Proteins captured from domestic pig retinal homogenate by beads carrying a synthetic CDR1 peptide versus biotin-only beads

A synthetic peptide matching a complementarity-determining region 1 (CDR1) of an antibody light chain, SCTGTSSDVGGYNYVSWYQ, was biotinylated and bound to streptavidin magnetic beads. The peptide had first been noted as lower in the serum IgG of glaucoma patients. Beads carrying it were incubated with retinal protein homogenate from domestic pigs, and their eluates were compared with those from beads loaded with biotin alone, to find retinal proteins that bind the peptide.

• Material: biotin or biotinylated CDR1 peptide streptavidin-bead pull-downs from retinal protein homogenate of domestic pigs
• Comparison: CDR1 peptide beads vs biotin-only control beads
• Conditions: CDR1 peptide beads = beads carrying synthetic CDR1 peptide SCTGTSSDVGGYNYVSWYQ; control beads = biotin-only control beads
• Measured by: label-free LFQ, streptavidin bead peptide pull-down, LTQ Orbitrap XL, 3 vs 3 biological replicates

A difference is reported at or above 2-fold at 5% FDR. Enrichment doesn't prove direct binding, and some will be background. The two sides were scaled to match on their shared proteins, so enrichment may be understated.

Of 231 proteins compared, 1 was enriched.

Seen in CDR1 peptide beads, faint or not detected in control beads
Gene,Replicates detected
ANP32A/ANP32B,3/3

The protein found enriched on the peptide beads is an acidic leucine-rich nuclear phosphoprotein 32 family member (ANP32A or ANP32B), which was not detected on the control beads. These nuclear phosphoproteins carry an N-terminal leucine-rich repeat domain used as a docking site for protein–protein interactions and are abundant in neural tissue. Proteins were matched against both human and pig sequences, and the peptides detected do not tell the two ANP32 paralogues apart.